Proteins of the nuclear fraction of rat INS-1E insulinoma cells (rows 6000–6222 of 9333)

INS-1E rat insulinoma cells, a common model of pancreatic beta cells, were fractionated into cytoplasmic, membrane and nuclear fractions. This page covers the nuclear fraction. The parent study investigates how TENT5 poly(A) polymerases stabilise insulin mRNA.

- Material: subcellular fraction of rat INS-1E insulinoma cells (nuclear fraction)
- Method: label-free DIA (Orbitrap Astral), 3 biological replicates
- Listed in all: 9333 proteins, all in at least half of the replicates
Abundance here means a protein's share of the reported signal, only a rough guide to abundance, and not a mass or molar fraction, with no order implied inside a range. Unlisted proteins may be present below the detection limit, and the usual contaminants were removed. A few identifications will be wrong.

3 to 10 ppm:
- Aars2
- Abca3
- Abcg3l2
- Abhd14b
- Acap2
- Acp1
- Adgrb2
- Adgrl3
- Adh5
- Afm
- Aggf1
- Akr7a2
- Aldh1l2
- Alg12
- Ankrd40
- Apba2
- Apeh
- Arfgef1
- Arhgef5
- Arhgef6
- Asnsd1
- Atg3
- B4galnt4
- Bbs7
- Borcs6
- Btbd2
- Btrc
- C2cd4b
- Ca2
- Ca8
- Cacna1g
- Cadps2
- Cand2
- Cc2d1b
- Ccdc186
- Ccdc92b
- Ccna2
- Cdkal1
- Cic
- Clvs1
- Coa5
- Cog7
- Commd7
- Cox17
- Crhr1
- Cyrib
- Dab2ip
- Dclre1a
- Dcps
- Dcun1d1
- Dennd4c
- Dennd6a
- Dhcr24
- Dlg4
- Dnajb4
- Dnajc22
- Dpm3
- Dpp9
- Dtd1
- Ecd
- Eif2b5
- ENSRNOG00000071147
- Evpl
- Exoc1
- Fam114a1
- Fam174b
- Fam210a
- Fam83d
- Farsa
- Fbln1
- Fbrs
- Foxo3
- Fpgs
- Gabrb3
- Galnt7
- Gcc1
- Glp1r
- Golph3l
- Golt1a
- Gopc
- Hace1
- Hecw2
- Herc4
- Hmg20b
- Hpf1
- Hsd17b8
- Hsf1
- Ifi47
- Ift57
- Ift88
- Igtp
- Kifap3
- Klf9
- Klhl3
- L2hgdh
- Lats1
- LOC120101528
- Lrrc47
- Lrrtm4
- Maneal
- Mcf2l
- Mis18a
- Mlf2
- Moxd1
- Mpv17
- Msantd2
- Mtg1
- Mtm1
- Mtmr7
- Mto1
- Mtus1
- Naif1
- Nasp
- Ncoa3
- Ncoa7
- Nde1
- Nherf1
- Nhsl3
- Nrdc
- Nthl1
- Nub1
- Osbpl3
- Pacsin3
- Panx1
- Pccb
- Pde4d
- Pdxk
- Pex26
- Pex5
- Phf13
- Pir
- Plpbp
- Plppr4
- Pmm2
- Pold1
- Polr2j
- Ppat
- Pprc1
- Prep
- Psd3
- Ptpa
- Pycr3
- Q642A4 UPF0598 protein C8orf82 homolog
- Qrich1
- Rab3ip
- Ralgapa1
- Rap2a
- Rasa4
- Rbm48
- Rc3h1
- Rdh13
- Recql4
- Rem2
- Rock2
- Rsu1
- Rtn4ip1
- Sae1
- Sec22a
- Sema4d
- Serpinb6a
- Slc25a35
- Slc25a42
- Slc26a6
- Slc35c1
- Slc4a8
- Slc7a6os
- Smg1
- Smtn
- Snx29
- Snx6
- Spg21
- Spr
- Spryd3
- St3gal5
- Stk32c
- Stk38
- Taf6l
- Taok3
- Tax1bp3
- Tbc1d8
- Tex2
- Tgfb2
- Thrb
- Tiam1
- Tmco6
- Tmem100
- Tmem161b
- Tmem17
- Tmem208
- Tmem39b
- Tmub1
- Tprg1l
- Tpst1
- Trappc8
- Trim59
- Trmt2a
- Tspyl4
- Ttc12
- Ttc13
- Ttf2
- Tubgcp5
- Twf2
- Tysnd1
- Ube2z
- Ube3d
- Uchl3
- Usp47
- Vps36
- Washc3
- Wdr35
- Wrap73
- Xpnpep3
- Zc3h8
- Zfp277
- Zfp51
- Zfp54
- Zfp579
- Zfp717
- Zfr2
- Znf143
- Znf57l
- Znf709l
- Zscan2